# Proteome of the human MDA-MB-231-LM2 lung-metastatic breast cancer subline [1-559 of 5592]

LM2 (4175) is a subpopulation of MDA-MB-231 selected in mice for its ability to colonise the lung, and it keeps the parental triple-negative, mesenchymal character. Cells were grown as monolayers in RPMI-1640 with fetal bovine serum and lysed whole for TMT-labelled proteomics.

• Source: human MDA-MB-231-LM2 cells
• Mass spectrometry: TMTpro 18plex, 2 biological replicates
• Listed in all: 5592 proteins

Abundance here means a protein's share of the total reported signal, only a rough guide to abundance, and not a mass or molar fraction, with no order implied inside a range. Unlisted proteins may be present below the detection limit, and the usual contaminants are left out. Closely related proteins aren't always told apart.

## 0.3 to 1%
Neuroblast differentiation-associated protein AHNAK (AHNAK); Cytoplasmic dynein 1 heavy chain 1 (DYNC1H1); Glyceraldehyde-3-phosphate dehydrogenase (GAPDH); Myosin-9 (MYH9); Pyruvate kinase PKM (PKM); Plectin (PLEC); DNA-dependent protein kinase catalytic subunit (PRKDC); Vimentin (VIM).

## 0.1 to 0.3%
ATP-citrate synthase (ACLY); Actin, cytoplasmic 1 (ACTB); Alpha-actinin-1 (ACTN1); Annexin A1 (ANXA1); Annexin A2 (ANXA2); Annexin A5 (ANXA5); Annexin A6 (ANXA6); Multifunctional protein CAD (CAD); Cullin-associated NEDD8-dissociated protein 1 (CAND1); T-complex protein 1 subunit epsilon (CCT5); Cofilin-1 (CFL1); Cytoskeleton-associated protein 5 (CKAP5); Chloride intracellular channel protein 1 (CLIC1); Clathrin heavy chain 1 (CLTC); Coatomer subunit beta (COPB1); Exportin-2 (CSE1L).
ATP-dependent RNA helicase A (DHX9); Dystonin (DST); Proteasome adapter and scaffold protein ECM29 (ECPAS); Elongation factor 1-alpha 1 (EEF1A1); Elongation factor 2 (EEF2); Eukaryotic translation initiation factor 3 subunit A (EIF3A); Alpha-enolase (ENO1); Bifunctional glutamate/proline--tRNA ligase (EPRS1); Fatty acid synthase (FASN); Filamin-A (FLNA); Filamin-B (FLNB); Filamin-C (FLNC); Stalled ribosome sensor GCN1 (GCN1); Histone H4 (H4C1); Heterogeneous nuclear ribonucleoproteins C1/C2 (HNRNPC); Heterogeneous nuclear ribonucleoprotein K (HNRNPK).
Heterogeneous nuclear ribonucleoprotein U (HNRNPU); Heat shock protein HSP 90-alpha (HSP90AA1); Heat shock protein HSP 90-beta (HSP90AB1); Endoplasmin (HSP90B1); Endoplasmic reticulum chaperone BiP (HSPA5); Heat shock cognate 71 kDa protein (HSPA8); 60 kDa heat shock protein, mitochondrial (HSPD1); E3 ubiquitin-protein ligase HUWE1 (HUWE1); Inosine-5'-monophosphate dehydrogenase 2 (IMPDH2); Importin-5 (IPO5); Ras GTPase-activating-like protein IQGAP1 (IQGAP1); Importin subunit beta-1 (KPNB1); Keratin, type II cytoskeletal 8 (KRT8); Kinectin (KTN1); L-lactate dehydrogenase A chain (LDHA); Prelamin-A/C (LMNA).
Leucine-rich PPR motif-containing protein, mitochondrial (LRPPRC); Microtubule-actin cross-linking factor 1, isoforms 1/2/3/4/5 (MACF1); Microtubule-associated protein 4 (MAP4); Proliferation marker protein Ki-67 (MKI67); C-1-tetrahydrofolate synthase, cytoplasmic (MTHFD1); Myoferlin (MYOF); Condensin complex subunit 1 (NCAPD2); Nucleolin (NCL); Nucleophosmin (NPM1); Poly [ADP-ribose] polymerase 1 (PARP1); Programmed cell death 6-interacting protein (PDCD6IP); ATP-dependent 6-phosphofructokinase, platelet type (PFKP); Profilin-1 (PFN1); Phosphoglycerate kinase 1 (PGK1); Peptidyl-prolyl cis-trans isomerase A (PPIA); Pre-mRNA-processing-splicing factor 8 (PRPF8).
E3 SUMO-protein ligase RanBP2 (RANBP2); Large ribosomal subunit protein uL4 (RPL4); Ribosome-binding protein 1 (RRBP1); Solute carrier family 25 member 3 (SLC25A3); U5 small nuclear ribonucleoprotein 200 kDa helicase (SNRNP200); Spectrin alpha chain, non-erythrocytic 1 (SPTAN1); Spectrin beta chain, non-erythrocytic 1 (SPTBN1); Stress-induced-phosphoprotein 1 (STIP1); Nesprin-2 (SYNE2); Threonine--tRNA ligase 1, cytoplasmic (TARS1); Transketolase (TKT); Talin-1 (TLN1); DNA topoisomerase 2-alpha (TOP2A); Triosephosphate isomerase (TPI1); Nucleoprotein TPR (TPR); Thioredoxin (TXN).
E3 ubiquitin-protein ligase UBR4 (UBR4); Vinculin (VCL); Transitional endoplasmic reticulum ATPase (VCP); Exportin-1 (XPO1); X-ray repair cross-complementing protein 5 (XRCC5); X-ray repair cross-complementing protein 6 (XRCC6).

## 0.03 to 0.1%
Alanine--tRNA ligase, cytoplasmic (AARS1); ATP-binding cassette sub-family E member 1 (ABCE1); ATP-binding cassette sub-family F member 2 (ABCF2); Acetyl-CoA carboxylase 1 (ACACA); Apoptotic chromatin condensation inducer in the nucleus (ACIN1); Cytoplasmic aconitate hydratase (ACO1); Aconitate hydratase, mitochondrial (ACO2); Long-chain-fatty-acid--CoA ligase 4 (ACSL4); Alpha-actinin-4 (ACTN4).
Double-stranded RNA-specific adenosine deaminase (ADAR); Protein ELYS (AHCTF1); Adenosylhomocysteinase (AHCY); Activator of 90 kDa heat shock protein ATPase homolog 1 (AHSA1); Delta-1-pyrroline-5-carboxylate synthase (ALDH18A1); Alpha-aminoadipic semialdehyde dehydrogenase (ALDH7A1); 4-trimethylaminobutyraldehyde dehydrogenase (ALDH9A1); Fructose-bisphosphate aldolase A (ALDOA); Anillin (ANLN).
Annexin A3 (ANXA3); AP-1 complex subunit beta-1 (AP1B1); AP-2 complex subunit alpha-1 (AP2A1); AP-2 complex subunit alpha-2 (AP2A2); AP-3 complex subunit beta-1 (AP3B1); AP-3 complex subunit delta-1 (AP3D1); Acylamino-acid-releasing enzyme (APEH); Apoptosis inhibitor 5 (API5); RNA helicase aquarius (AQR).
Coatomer subunit delta (ARCN1); ADP-ribosylation factor 6 (ARF6); Rho GTPase-activating protein 18 (ARHGAP18); Rho GDP-dissociation inhibitor 2 (ARHGDIB); Rho guanine nucleotide exchange factor 2 (ARHGEF2); Actin-related protein 2/3 complex subunit 1A (ARPC1A); Actin-related protein 2/3 complex subunit 2 (ARPC2); Activating signal cointegrator 1 complex subunit 3 (ASCC3); Asparagine synthetase [glutamine-hydrolyzing] (ASNS).
ATPase family AAA domain-containing protein 2 (ATAD2); Bifunctional purine biosynthesis protein ATIC (ATIC); Atlastin-3 (ATL3); Sodium/potassium-transporting ATPase subunit alpha-1 (ATP1A1); Sarcoplasmic/endoplasmic reticulum calcium ATPase 2 (ATP2A2); ATP synthase F(1) complex subunit alpha, mitochondrial (ATP5F1A); ATP synthase F(1) complex subunit beta, mitochondrial (ATP5F1B); BAG family molecular chaperone regulator 2 (BAG2); BAR/IMD domain-containing adapter protein 2 (BAIAP2).
Tyrosine-protein kinase BAZ1B (BAZ1B); Dual E2 ubiquitin-conjugating enzyme/E3 ubiquitin-protein ligase BIRC6 (BIRC6); Transcription factor BTF3 (BTF3); eIF5-mimic protein 2 (BZW1); Calreticulin (CALR); Calnexin (CANX); Adenylyl cyclase-associated protein 1 (CAP1); Calpain-1 catalytic subunit (CAPN1); Calpain-2 catalytic subunit (CAPN2).
Calpain small subunit 1 (CAPNS1); Cysteine--tRNA ligase, cytoplasmic (CARS1); Catalase (CAT); Cell division cycle and apoptosis regulator protein 1 (CCAR1); Cell cycle and apoptosis regulator protein 2 (CCAR2); T-complex protein 1 subunit beta (CCT2); T-complex protein 1 subunit gamma (CCT3); T-complex protein 1 subunit delta (CCT4); T-complex protein 1 subunit zeta (CCT6A).
T-complex protein 1 subunit eta (CCT7); T-complex protein 1 subunit theta (CCT8); CD2-associated protein (CD2AP); Cell division control protein 42 homolog (CDC42); Cyclin-dependent kinase 1 (CDK1); Protein CIP2A (CIP2A); Cytoskeleton-associated protein 4 (CKAP4); Chloride intracellular channel protein 4 (CLIC4); Clustered mitochondria protein homolog (CLUH).
Calponin-3 (CNN3); CCR4-NOT transcription complex subunit 1 (CNOT1); Coatomer subunit alpha (COPA); Coatomer subunit beta' (COPB2); Coatomer subunit gamma-1 (COPG1); Coronin-1C (CORO1C); Cold shock domain-containing protein E1 (CSDE1); Catenin alpha-1 (CTNNA1); Cullin-1 (CUL1).
Cullin-4B (CUL4B); Aspartate--tRNA ligase, cytoplasmic (DARS1); Dynactin subunit 1 (DCTN1); Dynactin subunit 2 (DCTN2); DNA damage-binding protein 1 (DDB1); ATP-dependent RNA helicase DDX1 (DDX1); ATP-dependent RNA helicase DDX18 (DDX18); Nucleolar RNA helicase 2 (DDX21); Probable ATP-dependent RNA helicase DDX23 (DDX23).
ATP-dependent RNA helicase DDX24 (DDX24); Probable ATP-dependent RNA helicase DDX27 (DDX27); ATP-dependent RNA helicase DDX3X (DDX3X); Probable ATP-dependent RNA helicase DDX46 (DDX46); Probable ATP-dependent RNA helicase DDX5 (DDX5); Probable ATP-dependent RNA helicase DDX6 (DDX6); Protein DEK (DEK); ATP-dependent RNA helicase DHX15 (DHX15); ATP-dependent RNA helicase DHX29 (DHX29).
ATP-dependent RNA helicase DHX30 (DHX30); Protein diaphanous homolog 1 (DIAPH1); Exosome complex exonuclease RRP44 (DIS3); Dihydrolipoyllysine-residue acetyltransferase component of pyruvate dehydrogenase complex, mitochondrial (DLAT); DnaJ homolog subfamily C member 13 (DNAJC13); Dynamin-1-like protein (DNM1L); Dynamin-2 (DNM2); Dynamin-binding protein (DNMBP); DNA (cytosine-5)-methyltransferase 1 (DNMT1).
Dihydropyrimidinase-related protein 2 (DPYSL2); Desmoplakin (DSP); Cytoplasmic dynein 1 light intermediate chain 1 (DYNC1LI1); Enhancer of mRNA-decapping protein 4 (EDC4); Early endosome antigen 1 (EEA1); Elongation factor 1-beta (EEF1B2); Elongation factor 1-delta (EEF1D); Elongation factor 1-gamma (EEF1G); 116 kDa U5 small nuclear ribonucleoprotein component (EFTUD2).
EH domain-containing protein 1 (EHD1); Eukaryotic translation initiation factor 2A (EIF2A); Interferon-induced, double-stranded RNA-activated protein kinase (EIF2AK2); Eukaryotic translation initiation factor 2 subunit 1 (EIF2S1); Eukaryotic translation initiation factor 3 subunit B (EIF3B); Eukaryotic translation initiation factor 3 subunit C-like protein (EIF3CL); Eukaryotic translation initiation factor 3 subunit D (EIF3D); Eukaryotic translation initiation factor 3 subunit E (EIF3E); Eukaryotic translation initiation factor 3 subunit L (EIF3L).
Eukaryotic translation initiation factor 3 subunit M (EIF3M); Eukaryotic initiation factor 4A-III (EIF4A3); Eukaryotic translation initiation factor 4 gamma 1 (EIF4G1); Eukaryotic translation initiation factor 4 gamma 2 (EIF4G2); Eukaryotic translation initiation factor 5 (EIF5); Eukaryotic translation initiation factor 5A-1 (EIF5A); Eukaryotic translation initiation factor 5B (EIF5B); Band 4.1-like protein 2 (EPB41L2); Epiplakin (EPPK1).
Endoplasmic reticulum aminopeptidase 1 (ERAP1); Extended synaptotagmin-1 (ESYT1); Extended synaptotagmin-2 (ESYT2); Eukaryotic peptide chain release factor subunit 1 (ETF1); Exosome complex component 10 (EXOSC10); Ezrin (EZR); Flap endonuclease 1 (FEN1); Fumarate hydratase, mitochondrial (FH); Peptidyl-prolyl cis-trans isomerase FKBP4 (FKBP4).
Protein flightless-1 homolog (FLII); Glucose-6-phosphate 1-dehydrogenase (G6PD); Neutral alpha-glucosidase AB (GANAB); Glycine--tRNA ligase (GARS1); Trifunctional purine biosynthetic protein adenosine-3 (GART); 1,4-alpha-glucan-branching enzyme (GBE1); Golgi-specific brefeldin A-resistance guanine nucleotide exchange factor 1 (GBF1); Rab GDP dissociation inhibitor beta (GDI2); Gem-associated protein 4 (GEMIN4).
Gem-associated protein 5 (GEMIN5); Glutamine--fructose-6-phosphate aminotransferase [isomerizing] 2 (GFPT2); GMP synthase [glutamine-hydrolyzing] (GMPS); Guanine nucleotide-binding protein G(s) subunit alpha isoforms XLas (GNAS); Guanine nucleotide-binding protein-like 3 (GNL3); Golgin subfamily A member 3 (GOLGA3); Golgin subfamily B member 1 (GOLGB1); Aspartate aminotransferase, mitochondrial (GOT2); Glucose-6-phosphate isomerase (GPI).
Glutathione S-transferase Mu 3 (GSTM3); Glutathione S-transferase omega-1 (GSTO1); Glutathione S-transferase P (GSTP1); General transcription factor II-I (GTF2I); GTP-binding protein 4 (GTPBP4); Histone H1.2 (H1-2); Histone H1.4 (H1-4); Histone H2B type F-S (H2BC12L); Trifunctional enzyme subunit alpha, mitochondrial (HADHA).
Host cell factor 1 (HCFC1); Vigilin (HDLBP); HEAT repeat-containing protein 1 (HEATR1); E3 ubiquitin-protein ligase HECTD1 (HECTD1); Probable E3 ubiquitin-protein ligase HERC4 (HERC4); Hexokinase-1 (HK1); High mobility group protein HMG-I/HMG-Y (HMGA1); Heterogeneous nuclear ribonucleoprotein A/B (HNRNPAB); Heterogeneous nuclear ribonucleoprotein D0 (HNRNPD).
Heterogeneous nuclear ribonucleoprotein D-like (HNRNPDL); Heterogeneous nuclear ribonucleoprotein L (HNRNPL); Heterogeneous nuclear ribonucleoprotein M (HNRNPM); Heterogeneous nuclear ribonucleoprotein U-like protein 2 (HNRNPUL2); Heterochromatin protein 1-binding protein 3 (HP1BP3); 3-hydroxyacyl-CoA dehydrogenase type-2 (HSD17B10); Estradiol 17-beta-dehydrogenase 11 (HSD17B11); Peroxisomal multifunctional enzyme type 2 (HSD17B4); Heat shock 70 kDa protein 1B (HSPA1B).
Heat shock 70 kDa protein 4 (HSPA4); Heat shock 70 kDa protein 4L (HSPA4L); Stress-70 protein, mitochondrial (HSPA9); 10 kDa heat shock protein, mitochondrial (HSPE1); Heat shock protein 105 kDa (HSPH1); Hypoxia up-regulated protein 1 (HYOU1); Isoleucine--tRNA ligase, cytoplasmic (IARS1); Isoleucine--tRNA ligase, mitochondrial (IARS2); Cation-independent mannose-6-phosphate receptor (IGF2R).
Interleukin enhancer-binding factor 2 (ILF2); Interleukin enhancer-binding factor 3 (ILF3); MICOS complex subunit MIC60 (IMMT); Importin-4 (IPO4); Importin-7 (IPO7); Importin-9 (IPO9); Ras GTPase-activating-like protein IQGAP3 (IQGAP3); Integrin alpha-2 (ITGA2); Integrin alpha-3 (ITGA3).
Integrin alpha-6 (ITGA6); Integrin beta-1 (ITGB1); Integrin beta-4 (ITGB4); Inositol 1,4,5-trisphosphate-gated calcium channel ITPR3 (ITPR3); Lysine--tRNA ligase (KARS1); Far upstream element-binding protein 2 (KHSRP); Kinesin-1 heavy chain (KIF5B); Kinetochore-associated protein 1 (KNTC1); Keratin, type I cytoskeletal 18 (KRT18).
Keratin, type I cytoskeletal 19 (KRT19); Keratin, type II cytoskeletal 7 (KRT7); La-related protein 1 (LARP1); Leucine--tRNA ligase, cytoplasmic (LARS1); Plastin-2 (LCP1); L-lactate dehydrogenase B chain (LDHB); Mitochondrial proton/calcium exchanger protein (LETM1); Galectin-1 (LGALS1); Lamin-B1 (LMNB1).
Lamin-B2 (LMNB2); Lon protease homolog, mitochondrial (LONP1); Lipopolysaccharide-responsive and beige-like anchor protein (LRBA); Leucine-rich repeat-containing protein 59 (LRRC59); Leukotriene A-4 hydrolase (LTA4H); Core histone macro-H2A.1 (MACROH2A1); Microtubule-associated protein 1B (MAP1B); Methionine--tRNA ligase, cytoplasmic (MARS1); Matrin-3 (MATR3).
DNA replication licensing factor MCM2 (MCM2); DNA replication licensing factor MCM3 (MCM3); DNA replication licensing factor MCM4 (MCM4); DNA replication licensing factor MCM5 (MCM5); DNA replication licensing factor MCM6 (MCM6); Mini-chromosome maintenance complex-binding protein (MCMBP); Malate dehydrogenase, mitochondrial (MDH2); Midasin (MDN1); MMS19 nucleotide excision repair protein homolog (MMS19).
DNA mismatch repair protein Msh6 (MSH6); Moesin (MSN); Major vault protein (MVP); Myb-binding protein 1A (MYBBP1A); Unconventional myosin-Ic (MYO1C); Unconventional myosin-VI (MYO6); N-alpha-acetyltransferase 15, NatA auxiliary subunit (NAA15); Nicotinamide phosphoribosyltransferase (NAMPT); Nucleosome assembly protein 1-like 1 (NAP1L1).
Nuclear autoantigenic sperm protein (NASP); RNA cytidine acetyltransferase (NAT10); Condensin complex subunit 3 (NCAPG); Nuclear cap-binding protein subunit 1 (NCBP1); Neutral cholesterol ester hydrolase 1 (NCEH1); Nck-associated protein 1 (NCKAP1); Protein Niban 1 (NIBAN1); Protein Niban 2 (NIBAN2); Nucleoside diphosphate kinase A (NME1).
Nucleoside diphosphate kinase B (NME2); NAD(P) transhydrogenase, mitochondrial (NNT); Nucleolar and coiled-body phosphoprotein 1 (NOLC1); BOS complex subunit NOMO2 (NOMO2); Non-POU domain-containing octamer-binding protein (NONO); 28S rRNA (cytosine(4447)-C(5))-methyltransferase (NOP2); Nucleolar protein 56 (NOP56); Puromycin-sensitive aminopeptidase (NPEPPS); Nardilysin (NRDC).
Neuropilin-1 (NRP1); Vesicle-fusing ATPase (NSF); RNA cytosine C(5)-methyltransferase NSUN2 (NSUN2); Nuclear mitotic apparatus protein 1 (NUMA1); Nuclear pore complex protein Nup133 (NUP133); Nuclear pore complex protein Nup155 (NUP155); Nuclear pore complex protein Nup160 (NUP160); Nuclear pore complex protein Nup205 (NUP205); Nuclear pore complex protein Nup93 (NUP93).
Nuclear pore complex protein Nup98-Nup96 (NUP98); 2-oxoglutarate dehydrogenase complex component E1 (OGDH); UDP-N-acetylglucosamine--peptide N-acetylglucosaminyltransferase 110 kDa subunit (OGT); Obg-like ATPase 1 (OLA1); Dynamin-like GTPase OPA1, mitochondrial (OPA1); Protein disulfide-isomerase (P4HB); Proliferation-associated protein 2G4 (PA2G4); Polyadenylate-binding protein 1 (PABPC1); Platelet-activating factor acetylhydrolase IB subunit beta (PAFAH1B1).
Poly(A) polymerase alpha (PAPOLA); Bifunctional 3'-phosphoadenosine 5'-phosphosulfate synthase 2 (PAPSS2); Poly(rC)-binding protein 1 (PCBP1); Poly(rC)-binding protein 2 (PCBP2); Proliferating cell nuclear antigen (PCNA); Protein RRP5 homolog (PDCD11); Protein disulfide-isomerase A3 (PDIA3); Protein disulfide-isomerase A4 (PDIA4); Sister chromatid cohesion protein PDS5 homolog A (PDS5A).
Sister chromatid cohesion protein PDS5 homolog B (PDS5B); Phosphoribosylformylglycinamidine synthase (PFAS); Phosphoglycerate mutase 1 (PGAM1); Phosphoglucomutase-1 (PGM1); Prohibitin-2 (PHB2); D-3-phosphoglycerate dehydrogenase (PHGDH); Phosphoinositide 3-kinase regulatory subunit 4 (PIK3R4); Plastin-3 (PLS3); Purine nucleoside phosphorylase (PNP).
DNA-directed RNA polymerase II subunit RPB1 (POLR2A); DNA-directed RNA polymerase II subunit RPB2 (POLR2B); Inorganic pyrophosphatase (PPA1); Peptidyl-prolyl cis-trans isomerase B (PPIB); Peptidyl-prolyl cis-trans isomerase D (PPID); Protein phosphatase methylesterase 1 (PPME1); Serine/threonine-protein phosphatase 6 regulatory subunit 3 (PPP6R3); Peroxiredoxin-1 (PRDX1); Thioredoxin-dependent peroxide reductase, mitochondrial (PRDX3).
Peroxiredoxin-6 (PRDX6); Glucosidase 2 subunit beta (PRKCSH); Pre-mRNA-processing factor 6 (PRPF6); Protein PRRC2C (PRRC2C); Phosphoserine aminotransferase (PSAT1); Proteasome subunit alpha type-1 (PSMA1); 26S proteasome regulatory subunit 7 (PSMC2); 26S proteasome regulatory subunit 6A (PSMC3); 26S proteasome non-ATPase regulatory subunit 1 (PSMD1).
26S proteasome non-ATPase regulatory subunit 11 (PSMD11); 26S proteasome non-ATPase regulatory subunit 13 (PSMD13); 26S proteasome non-ATPase regulatory subunit 2 (PSMD2); 26S proteasome non-ATPase regulatory subunit 3 (PSMD3); Proteasome activator complex subunit 1 (PSME1); Proteasome activator complex subunit 3 (PSME3); Polypyrimidine tract-binding protein 1 (PTBP1); Poly(U)-binding-splicing factor PUF60 (PUF60); Glycogen phosphorylase, brain form (PYGB).
Glycogen phosphorylase, liver form (PYGL); Glutamine--tRNA ligase (QARS1); Rab3 GTPase-activating protein non-catalytic subunit (RAB3GAP2); Ras-related protein Rab-7a (RAB7A); Small ribosomal subunit protein RACK1 (RACK1); GTP-binding nuclear protein Ran (RAN); Ran GTPase-activating protein 1 (RANGAP1); Arginine--tRNA ligase, cytoplasmic (RARS1); Retinoblastoma-associated protein (RB1).
RNA-binding protein 12 (RBM12); RNA-binding protein 25 (RBM25); ATP-dependent DNA helicase Q1 (RECQL); Replication factor C subunit 4 (RFC4); Telomere-associated protein RIF1 (RIF1); E3 ubiquitin-protein ligase RNF213 (RNF213); Ribonuclease inhibitor (RNH1); Replication protein A 70 kDa DNA-binding subunit (RPA1); Large ribosomal subunit protein uL1 (RPL10A).
Large ribosomal subunit protein uL5 (RPL11); Large ribosomal subunit protein uL11 (RPL12); Large ribosomal subunit protein eL18 (RPL18); Large ribosomal subunit protein uL14 (RPL23); Large ribosomal subunit protein eL24 (RPL24); Large ribosomal subunit protein eL28 (RPL28); Large ribosomal subunit protein uL3 (RPL3); Large ribosomal subunit protein eL6 (RPL6); Large ribosomal subunit protein uL30 (RPL7).
Large ribosomal subunit protein eL8 (RPL7A); Large ribosomal subunit protein uL2 (RPL8); Large ribosomal subunit protein uL6 (RPL9); Large ribosomal subunit protein uL10 (RPLP0); Large ribosomal subunit protein P1 (RPLP1); Large ribosomal subunit protein P2 (RPLP2); Dolichyl-diphosphooligosaccharide--protein glycosyltransferase subunit 1 (RPN1); Small ribosomal subunit protein uS17 (RPS11); Small ribosomal subunit protein eS12 (RPS12).
Small ribosomal subunit protein uS15 (RPS13); Small ribosomal subunit protein uS9 (RPS16); Small ribosomal subunit protein eS19 (RPS19); Small ribosomal subunit protein uS5 (RPS2); Small ribosomal subunit protein uS3 (RPS3); Small ribosomal subunit protein eS1 (RPS3A); Small ribosomal subunit protein eS4, X isoform (RPS4X); Small ribosomal subunit protein uS4 (RPS9); Small ribosomal subunit protein uS2 (RPSA).
Ribonucleoside-diphosphate reductase large subunit (RRM1); RRP12-like protein (RRP12); Ribosomal L1 domain-containing protein 1 (RSL1D1); RuvB-like 1 (RUVBL1); RuvB-like 2 (RUVBL2); Protein S100-A11 (S100A11); Phosphatidylinositol-3-phosphatase SAC1 (SACM1L); Serine--tRNA ligase, cytoplasmic (SARS1); Sec1 family domain-containing protein 1 (SCFD1).
Protein transport protein Sec24C (SEC24C); Protein transport protein Sec31A (SEC31A); Septin-9 (SEPTIN9); Serpin H1 (SERPINH1); Splicing factor 3A subunit 3 (SF3A3); Splicing factor 3B subunit 1 (SF3B1); Splicing factor 3B subunit 2 (SF3B2); Splicing factor 3B subunit 3 (SF3B3); Splicing factor, proline- and glutamine-rich (SFPQ).
Serine hydroxymethyltransferase, mitochondrial (SHMT2); Mitochondrial adenyl nucleotide antiporter SLC25A24 (SLC25A24); ADP/ATP translocase 2 (SLC25A5); Amino acid transporter heavy chain SLC3A2 (SLC3A2); SWI/SNF-related matrix-associated actin-dependent regulator of chromatin subfamily A member 5 (SMARCA5); Structural maintenance of chromosomes protein 1A (SMC1A); Structural maintenance of chromosomes protein 2 (SMC2); Structural maintenance of chromosomes protein 3 (SMC3); Structural maintenance of chromosomes protein 4 (SMC4).
Structural maintenance of chromosomes flexible hinge domain-containing protein 1 (SMCHD1); Staphylococcal nuclease domain-containing protein 1 (SND1); Signal recognition particle subunit SRP54 (SRP54); Signal recognition particle subunit SRP72 (SRP72); Signal recognition particle receptor subunit alpha (SRPRA); Serrate RNA effector molecule homolog (SRRT); FACT complex subunit SSRP1 (SSRP1); FACT complex subunit SPT16 (SUPT16H); Transcription elongation factor SPT5 (SUPT5H).
Symplekin (SYMPK); Transgelin-2 (TAGLN2); Transaldolase (TALDO1); Treacle protein (TCOF1); T-complex protein 1 subunit alpha (TCP1); Transferrin receptor protein 1 (TFRC); Protein-glutamine gamma-glutamyltransferase 2 (TGM2); THO complex subunit 2 (THOC2); Mitochondrial import inner membrane translocase subunit TIM44 (TIMM44).
Tight junction protein 2 (TJP2); Transportin-1 (TNPO1); Mitochondrial import receptor subunit TOM70 (TOMM70); DNA topoisomerase 1 (TOP1); DNA topoisomerase 2-beta (TOP2B); Tripeptidyl-peptidase 2 (TPP2); Targeting protein for Xklp2 (TPX2); E3 ubiquitin/ISG15 ligase TRIM25 (TRIM25); Transcription intermediary factor 1-beta (TRIM28).
Thyroid receptor-interacting protein 11 (TRIP11); tRNA methyltransferase 10 homolog C (TRMT10C); Transformation/transcription domain-associated protein (TRRAP); Tubulin alpha-4A chain (TUBA4A); Tubulin beta chain (TUBB); Thioredoxin reductase 1, cytoplasmic (TXNRD1); Splicing factor U2AF 65 kDa subunit (U2AF2); U2 snRNP-associated SURP motif-containing protein (U2SURP); Ubiquitin-like modifier-activating enzyme 1 (UBA1).
Ubiquitin-like modifier-activating enzyme 6 (UBA6); UDP-glucose:glycoprotein glucosyltransferase 1 (UGGT1); Protein unc-45 homolog A (UNC45A); Regulator of nonsense transcripts 1 (UPF1); Ubiquitin carboxyl-terminal hydrolase 15 (USP15); Ubiquitin carboxyl-terminal hydrolase 9X (USP9X); Small subunit processome component 20 homolog (UTP20); Utrophin (UTRN); Valine--tRNA ligase (VARS1).
Non-selective voltage-gated ion channel VDAC1 (VDAC1); Non-selective voltage-gated ion channel VDAC2 (VDAC2); Intermembrane lipid transfer protein VPS13C (VPS13C); Vacuolar protein sorting-associated protein 35 (VPS35); WD repeat-containing protein 1 (WDR1); WD repeat-containing protein 3 (WDR3); WD repeat-containing protein 36 (WDR36); Exportin-5 (XPO5); Exportin-T (XPOT).
5'-3' exoribonuclease 2 (XRN2); Tyrosine--tRNA ligase, cytoplasmic (YARS1); 14-3-3 protein epsilon (YWHAE); 14-3-3 protein theta (YWHAQ); 14-3-3 protein zeta/delta (YWHAZ); Zinc finger RNA-binding protein (ZFR).

As in the parental line, vimentin, plectin and AHNAK rank at the top, and adhesion and actin-regulatory proteins such as talin-1, vinculin, IQGAP1 and alpha-actinin-1 are abundant.